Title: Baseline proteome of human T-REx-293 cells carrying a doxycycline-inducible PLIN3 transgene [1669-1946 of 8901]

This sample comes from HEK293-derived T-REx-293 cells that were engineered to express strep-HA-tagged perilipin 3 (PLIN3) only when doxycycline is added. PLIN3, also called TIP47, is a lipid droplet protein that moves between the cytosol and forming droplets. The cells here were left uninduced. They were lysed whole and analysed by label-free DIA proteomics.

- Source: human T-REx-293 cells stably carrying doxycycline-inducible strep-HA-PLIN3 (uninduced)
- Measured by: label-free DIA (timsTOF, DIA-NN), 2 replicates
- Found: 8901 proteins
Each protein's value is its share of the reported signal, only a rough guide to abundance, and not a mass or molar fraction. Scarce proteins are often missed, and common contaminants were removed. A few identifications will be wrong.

rank,gene,protein_name,amount (ppm)
1669,CSNK2A2,Casein kinase II subunit alpha',120
1670,NDUFB3,NADH dehydrogenase [ubiquinone] 1 beta subcomplex subunit 3,120
1671,ALDH1A2,Retinal dehydrogenase 2,120
1672,RBM10,RNA-binding protein 10,120
1673,MYO1B,Unconventional myosin-Ib,120
1674,EPB41L3,Band 4.1-like protein 3,120
1675,TMTC3,Protein O-mannosyl-transferase TMTC3,120
1676,CERS2,Ceramide synthase 2,120
1677,ACBD3,Golgi resident protein GCP60,120
1678,HYPK,Huntingtin-interacting protein K,120
1679,PLRG1,Pleiotropic regulator 1,120
1680,TMOD3,Tropomodulin-3,120
1681,EFHD2,EF-hand domain-containing protein D2,120
1682,MREG,Melanoregulin,120
1683,NOC4L,Nucleolar complex protein 4 homolog,120
1684,PSMD14,26S proteasome non-ATPase regulatory subunit 14,120
1685,IMPDH1,Inosine-5'-monophosphate dehydrogenase 1,120
1686,MCMBP,Mini-chromosome maintenance complex-binding protein,120
1687,KDM1A,Lysine-specific histone demethylase 1A,120
1688,RAP1GDS1,Rap1 GTPase-GDP dissociation stimulator 1,120
1689,MTCH2,Mitochondrial carrier homolog 2,120
1690,LPCAT1,Lysophosphatidylcholine acyltransferase 1,120
1691,PWP1,Periodic tryptophan protein 1 homolog,120
1692,UFL1,E3 UFM1-protein ligase 1,120
1693,FAR2,Fatty acyl-CoA reductase 2,120
1694,CHID1,Chitinase domain-containing protein 1,120
1695,DHCR24,Delta(24)-sterol reductase,120
1696,DTD1,D-aminoacyl-tRNA deacylase 1,120
1697,MRPS9,Small ribosomal subunit protein uS9m,120
1698,HDAC1,Histone deacetylase 1,120
1699,TES,Testin,120
1700,FKBP2,Peptidyl-prolyl cis-trans isomerase FKBP2,120
1701,GPKOW,G-patch domain and KOW motifs-containing protein,120
1702,MACROH2A2,Core histone macro-H2A.2,120
1703,OXR1,Oxidation resistance protein 1,120
1704,NUP50,Nuclear pore complex protein Nup50,120
1705,NCBP2,Nuclear cap-binding protein subunit 2,120
1706,MRPS2,Small ribosomal subunit protein uS2m,120
1707,XPOT,Exportin-T,120
1708,EXOSC10,Exosome complex component 10,120
1709,TLE3,Transducin-like enhancer protein 3,120
1710,TIPRL,TIP41-like protein,120
1711,GNB1,Guanine nucleotide-binding protein G(I)/G(S)/G(T) subunit beta-1,120
1712,LRRC40,Leucine-rich repeat-containing protein 40,120
1713,ADH5,Alcohol dehydrogenase class-3,120
1714,GNPDA1,Glucosamine-6-phosphate deaminase 1,120
1715,HSP90AA2P,Heat shock protein HSP 90-alpha A2,120
1716,SPC24,Kinetochore protein Spc24,120
1717,CUL3,Cullin-3,120
1718,MRPL2,Large ribosomal subunit protein uL2m,120
1719,RGPD3/RGPD8/RANBP2/…,RanBP2-like and GRIP domain-containing protein 3,120
1720,MPC2,Mitochondrial pyruvate carrier 2,120
1721,MFAP1,Microfibrillar-associated protein 1,120
1722,POFUT1,GDP-fucose protein O-fucosyltransferase 1,120
1723,CCAR1,Cell division cycle and apoptosis regulator protein 1,120
1724,EIF2A,Eukaryotic translation initiation factor 2A,120
1725,MRPS35,Small ribosomal subunit protein mS35,120
1726,KIFBP,KIF-binding protein,120
1727,TRMT10C,tRNA methyltransferase 10 homolog C,120
1728,PPP4C,Serine/threonine-protein phosphatase 4 catalytic subunit,120
1729,PSMD8,26S proteasome non-ATPase regulatory subunit 8,120
1730,NDUFS5,NADH dehydrogenase [ubiquinone] iron-sulfur protein 5,120
1731,STT3B,Dolichyl-diphosphooligosaccharide--protein glycosyltransferase subunit STT3B,120
1732,UNC45A,Protein unc-45 homolog A,120
1733,ARF6,ADP-ribosylation factor 6,120
1734,EXOSC9,Exosome complex component RRP45,120
1735,TEX10,Testis-expressed protein 10,120
1736,MTA1,Metastasis-associated protein MTA1,120
1737,TNRC18,Trinucleotide repeat-containing gene 18 protein,120
1738,NDUFA6,NADH dehydrogenase [ubiquinone] 1 alpha subcomplex subunit 6,120
1739,H1-0,Histone H1.0,120
1740,PLS1,Plastin-1,120
1741,SPRYD4,SPRY domain-containing protein 4,120
1742,PROCR,Endothelial protein C receptor,120
1743,PRPF3,U4/U6 small nuclear ribonucleoprotein Prp3,120
1744,NCAPG,Condensin complex subunit 3,120
1745,DNTTIP2,Deoxynucleotidyltransferase terminal-interacting protein 2,120
1746,GSTK1,Glutathione S-transferase kappa 1,120
1747,MMAB,Corrinoid adenosyltransferase MMAB,120
1748,NOL11,Nucleolar protein 11,120
1749,SERPINB1,Leukocyte elastase inhibitor,120
1750,GRSF1,G-rich sequence factor 1,120
1751,AHCYL1/AHCYL2,S-adenosylhomocysteine hydrolase-like protein 1,120
1752,WDR5,WD repeat-containing protein 5,120
1753,TXNDC17,Thioredoxin domain-containing protein 17,120
1754,ZRANB2,Zinc finger Ran-binding domain-containing protein 2,120
1755,PDHX,"Pyruvate dehydrogenase protein X component, mitochondrial",120
1756,PLOD1,"Procollagen-lysine,2-oxoglutarate 5-dioxygenase 1",120
1757,TARS2,"Threonine--tRNA ligase, mitochondrial",120
1758,MRPL22,Large ribosomal subunit protein uL22m,120
1759,CMBL,Carboxymethylenebutenolidase homolog,120
1760,FLOT2,Flotillin-2,120
1761,GLS,"Glutaminase kidney isoform, mitochondrial",120
1762,PCYOX1,Prenylcysteine oxidase 1,120
1763,MRPL48,Large ribosomal subunit protein mL48,120
1764,NENF,Neudesin,120
1765,HMOX2,Heme oxygenase 2,120
1766,PRPF4,U4/U6 small nuclear ribonucleoprotein Prp4,120
1767,CORO1B,Coronin-1B,120
1768,AGPS,"Alkyldihydroxyacetonephosphate synthase, peroxisomal",120
1769,SPCS3,Signal peptidase complex subunit 3,120
1770,PRPS1,Ribose-phosphate pyrophosphokinase 1,120
1771,AAGAB,Alpha- and gamma-adaptin-binding protein p34,120
1772,CHLSN,Protein cholesin,120
1773,FTO,Alpha-ketoglutarate-dependent dioxygenase FTO,120
1774,ADISSP,Adipose-secreted signaling protein,120
1775,PUM1,Pumilio homolog 1,120
1776,SNX2,Sorting nexin-2,110
1777,SART1,U4/U6.U5 tri-snRNP-associated protein 1,110
1778,EDC3,Enhancer of mRNA-decapping protein 3,110
1779,HTATSF1,17S U2 SnRNP complex component HTATSF1,110
1780,CSRP2,Cysteine and glycine-rich protein 2,110
1781,DTYMK,Thymidylate kinase,110
1782,FBXW11/BTRC,F-box/WD repeat-containing protein 11,110
1783,NCBP3,Nuclear cap-binding protein subunit 3,110
1784,KRI1,Protein KRI1 homolog,110
1785,SMARCE1,SWI/SNF-related matrix-associated actin-dependent regulator of chromatin subfamily E member 1,110
1786,TBRG4,FAST kinase domain-containing protein 4,110
1787,HSP90AB4P,Putative heat shock protein HSP 90-beta 4,110
1788,SNX5,Sorting nexin-5,110
1789,MAP1B,Microtubule-associated protein 1B,110
1790,UAP1,UDP-N-acetylhexosamine pyrophosphorylase,110
1791,CD9,CD9 antigen,110
1792,DSP,Desmoplakin,110
1793,FAHD1,"Oxaloacetate tautomerase FAHD1, mitochondrial",110
1794,OGDH,2-oxoglutarate dehydrogenase complex component E1,110
1795,ARL6IP5,PRA1 family protein 3,110
1796,GTPBP1,GTP-binding protein 1,110
1797,VAMP8,Vesicle-associated membrane protein 8,110
1798,FMC1,Protein FMC1 homolog,110
1799,SEC23A,Protein transport protein Sec23A,110
1800,MRPS18A,Large ribosomal subunit protein mL66,110
1801,CNTROB,Centrobin,110
1802,UTP14C/UTP14A,U3 small nucleolar RNA-associated protein 14 homolog C,110
1803,DPYSL3,Dihydropyrimidinase-related protein 3,110
1804,EIF2B3,Translation initiation factor eIF2B subunit gamma,110
1805,PSPH,Phosphoserine phosphatase,110
1806,EML4,Echinoderm microtubule-associated protein-like 4,110
1807,IST1,IST1 homolog,110
1808,FAM50A,Protein FAM50A,110
1809,EXOSC2,Exosome complex component RRP4,110
1810,AP2M1,AP-2 complex subunit mu,110
1811,CADM1,Cell adhesion molecule 1,110
1812,PPME1,Protein phosphatase methylesterase 1,110
1813,COPS8,COP9 signalosome complex subunit 8,110
1814,UBE2V2,Ubiquitin-conjugating enzyme E2 variant 2,110
1815,UNG,Uracil-DNA glycosylase,110
1816,EGLN1,Egl nine homolog 1,110
1817,MRPL43,Large ribosomal subunit protein mL43,110
1818,HDDC2,5'-deoxynucleotidase HDDC2,110
1819,FAF1,FAS-associated factor 1,110
1820,SH3GL1,Endophilin-A2,110
1821,BAG6,Large proline-rich protein BAG6,110
1822,ATP6V0D1,V-type proton ATPase subunit d 1,110
1823,CYC1,"Cytochrome c1, heme protein, mitochondrial",110
1824,CSTF3,Cleavage stimulation factor subunit 3,110
1825,GNL2,Nucleolar GTP-binding protein 2,110
1826,CLPTM1,Putative lipid scramblase CLPTM1,110
1827,OXSR1,Serine/threonine-protein kinase OSR1,110
1828,SEH1L,Nucleoporin SEH1,110
1829,GCLM,Glutamate--cysteine ligase regulatory subunit,110
1830,EIF1B/EIF1,Eukaryotic translation initiation factor 1b,110
1831,CDC73,Parafibromin,110
1832,TMCO1,Calcium load-activated calcium channel,110
1833,MED16,Mediator of RNA polymerase II transcription subunit 16,110
1834,EPB41,Protein 4.1,110
1835,MRPS31,Small ribosomal subunit protein mS31,110
1836,QTRT1,Queuine tRNA-ribosyltransferase catalytic subunit 1,110
1837,GHITM,Growth hormone-inducible transmembrane protein,110
1838,TOMM70,Mitochondrial import receptor subunit TOM70,110
1839,NVL,Nuclear valosin-containing protein-like,110
1840,CBFB,Core-binding factor subunit beta,110
1841,GSTP1,Glutathione S-transferase P,110
1842,RAB5A,Ras-related protein Rab-5A,110
1843,WDR75,WD repeat-containing protein 75,110
1844,IPO9,Importin-9,110
1845,AAMP,Angio-associated migratory cell protein,110
1846,DDI2,Protein DDI1 homolog 2,110
1847,CASK,Peripheral plasma membrane protein CASK,110
1848,NUDT9,"ADP-ribose pyrophosphatase, mitochondrial",110
1849,PRPS2/PRPS1,Ribose-phosphate pyrophosphokinase 2,110
1850,RBM42,RNA-binding protein 42,110
1851,RIF1,Telomere-associated protein RIF1,110
1852,SUMO1,Small ubiquitin-related modifier 1,110
1853,CSK,Tyrosine-protein kinase CSK,110
1854,KGD4,Alpha-ketoglutarate dehydrogenase component 4,110
1855,PAIP1,Polyadenylate-binding protein-interacting protein 1,110
1856,CAT,Catalase,110
1857,NHLRC2,NHL repeat-containing protein 2,110
1858,KIF4A,Chromosome-associated kinesin KIF4A,110
1859,LTV1,Protein LTV1 homolog,110
1860,NUFIP2,FMR1-interacting protein NUFIP2,110
1861,DIS3,Exosome complex exonuclease RRP44,110
1862,DERL1,Derlin-1,110
1863,NBN,Nibrin,110
1864,BROX,BRO1 domain-containing protein BROX,110
1865,USP11,Ubiquitin carboxyl-terminal hydrolase 11,110
1866,NME3,Nucleoside diphosphate kinase 3,110
1867,RAB9A,Ras-related protein Rab-9A,110
1868,ARHGEF2,Rho guanine nucleotide exchange factor 2,110
1869,PCLO,Protein piccolo,110
1870,BAX,Apoptosis regulator BAX,110
1871,SPNS1,Protein spinster homolog 1,110
1872,EXOSC7,Exosome complex component RRP42,110
1873,ATF1,Cyclic AMP-dependent transcription factor ATF-1,110
1874,COX6B1,Cytochrome c oxidase subunit 6B1,110
1875,MRM2,"rRNA methyltransferase 2, mitochondrial",110
1876,NOL7,U3 small nucleolar RNA-associated protein NOL7,110
1877,PUM3,Pumilio homolog 3,110
1878,GEMIN4,Gem-associated protein 4,110
1879,SUCLG2,"Succinate--CoA ligase [GDP-forming] subunit beta, mitochondrial",110
1880,PRKAG1,5'-AMP-activated protein kinase subunit gamma-1,110
1881,PCBD1,Pterin-4-alpha-carbinolamine dehydratase,110
1882,TPP2,Tripeptidyl-peptidase 2,110
1883,PAM16,Mitochondrial import inner membrane translocase subunit TIM16,110
1884,HDHD5,Haloacid dehalogenase-like hydrolase domain-containing 5,110
1885,UTP20,Small subunit processome component 20 homolog,110
1886,MTX1,Metaxin-1,110
1887,FKBP11,Peptidyl-prolyl cis-trans isomerase FKBP11,110
1888,LDHAL6A,L-lactate dehydrogenase A-like 6A,110
1889,SERF2,Small EDRK-rich factor 2,110
1890,NT5DC1,5'-nucleotidase domain-containing protein 1,110
1891,PRPF38A,Pre-mRNA-splicing factor 38A,110
1892,GRHPR,Glyoxylate reductase/hydroxypyruvate reductase,110
1893,ARL2BP,ADP-ribosylation factor-like protein 2-binding protein,110
1894,PTRHD1,Putative peptidyl-tRNA hydrolase PTRHD1,110
1895,RBM22,Pre-mRNA-splicing factor RBM22,110
1896,APOO,MICOS complex subunit MIC26,110
1897,FDX1,"Adrenodoxin, mitochondrial",110
1898,CAMK2B/CAMK2G/CAMK2D,Calcium/calmodulin-dependent protein kinase type II subunit beta,110
1899,CA2,Carbonic anhydrase 2,110
1900,NUCKS1,Nuclear ubiquitous casein and cyclin-dependent kinase substrate 1,110
1901,MAP2K1,Dual specificity mitogen-activated protein kinase kinase 1,110
1902,CXADR,Coxsackievirus and adenovirus receptor,110
1903,MSI2,RNA-binding protein Musashi homolog 2,110
1904,NRDC,Nardilysin,110
1905,TMEM201,Transmembrane protein 201,100
1906,NEMP1,Nuclear envelope integral membrane protein 1,100
1907,BRD2,Bromodomain-containing protein 2,100
1908,POLR2B,DNA-directed RNA polymerase II subunit RPB2,100
1909,TRAPPC11,Trafficking protein particle complex subunit 11,100
1910,NUP88,Nuclear pore complex protein Nup88,100
1911,RTN4IP1,"NAD(P)H oxidoreductase RTN4IP1, mitochondrial",100
1912,MYADM,Myeloid-associated differentiation marker,100
1913,MYO1C,Unconventional myosin-Ic,100
1914,PFDN5,Prefoldin subunit 5,100
1915,PDE12,"2',5'-phosphodiesterase 12",100
1916,PLIN3,Perilipin-3,100
1917,SAR1B,Small COPII coat GTPase SAR1B,100
1918,SLC25A19,Mitochondrial thiamine pyrophosphate carrier,100
1919,SENP3,Sentrin-specific protease 3,100
1920,NDUFA12,NADH dehydrogenase [ubiquinone] 1 alpha subcomplex subunit 12,100
1921,RAC2/RAC3/RAC1,Ras-related C3 botulinum toxin substrate 2,100
1922,CSNK1A1,Casein kinase I isoform alpha,100
1923,AKAP17A,A-kinase anchor protein 17A,100
1924,AP1S1,AP-1 complex subunit sigma-1A,100
1925,KDM2A,Lysine-specific demethylase 2A,100
1926,SMARCC2,SWI/SNF complex subunit SMARCC2,100
1927,CALD1,Caldesmon,100
1928,AP3S1,AP-3 complex subunit sigma-1,100
1929,NAF1,H/ACA ribonucleoprotein complex non-core subunit NAF1,100
1930,THUMPD1,THUMP domain-containing protein 1,100
1931,RNMT,mRNA cap guanine-N(7) methyltransferase,100
1932,GINS3,DNA replication complex GINS protein PSF3,100
1933,CPVL,Probable serine carboxypeptidase CPVL,100
1934,CAMLG,Guided entry of tail-anchored proteins factor CAMLG,100
1935,MACO1,Macoilin,100
1936,PKN2,Serine/threonine-protein kinase N2,100
1937,UGGT1,UDP-glucose:glycoprotein glucosyltransferase 1,100
1938,PRRC2C,Protein PRRC2C,100
1939,PPP2R5D,Serine/threonine-protein phosphatase 2A 56 kDa regulatory subunit delta isoform,100
1940,CD151,CD151 antigen,100
1941,PCYOX1L,Prenylcysteine oxidase 1-like,100
1942,SCFD1,Sec1 family domain-containing protein 1,100
1943,CORO7,Coronin-7,100
1944,RAB4A,Ras-related protein Rab-4A,100
1945,EMC3,ER membrane protein complex subunit 3,100
1946,SRP54,Signal recognition particle subunit SRP54,100